**Bacteroides thetaiotaomicron hutU Urocanate hydratase (Urocanase) (EC 4.2.1.49) (Imidazolonepropionate hydrolase)**

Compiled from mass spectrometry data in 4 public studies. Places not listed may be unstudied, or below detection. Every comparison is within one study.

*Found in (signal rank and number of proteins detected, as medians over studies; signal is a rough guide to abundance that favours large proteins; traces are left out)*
- cultured cells — rank 600 of 1800 (2 studies, 260 to 950)
- cultured cells (Bacteroides thetaiotaomicron with Agathobacter rectalis) — rank 1300 of 2000 (1 study)

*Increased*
- Bacteroides thetaiotaomicron VPI-5482 cultures in minimal medium; egg-white protein vs glucose as sole carbon source: 2.7x (n=3)
- Bacteroides thetaiotaomicron VPI-5482 cultures in minimal medium; mucin vs glucose as sole carbon source: 6.8x (n=3)
- Bacteroides thetaiotaomicron VPI-5482 cultures in minimal medium; soy protein vs glucose as sole carbon source: 3.2x (n=3)
- Bacteroides thetaiotaomicron grown anaerobically in mGAM medium; co-culture with Agathobacter rectalis vs mono-culture: 1.9x (n=4)

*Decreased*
- whole cells of Bacteroides thetaiotaomicron VPI-5482; BT1221 (G6PDH) deletion vs wild type: 2.4x (n=6)
- whole cells of Bacteroides thetaiotaomicron VPI-5482; ppGpp0 in rokA deletion vs rokA deletion alone: 1.6x (n=5)